Aedes aegypti Proton-translocating NAD(P)(+) transhydrogenase (5576555) [A0A1S4FX45]

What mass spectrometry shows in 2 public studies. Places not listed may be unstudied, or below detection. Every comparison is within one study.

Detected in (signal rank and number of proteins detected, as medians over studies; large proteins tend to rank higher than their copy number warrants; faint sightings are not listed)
• testis (Aedes aegypti with Wolbachia pipientis) [#220 of 2400 (1 study)]
• larva [#140 of 860 (1 study)]
• adult female [#290 of 450 (1 study)]

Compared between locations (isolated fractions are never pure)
• early embryo vs testis [Aedes aegypti]: quantified only in testis (n=3)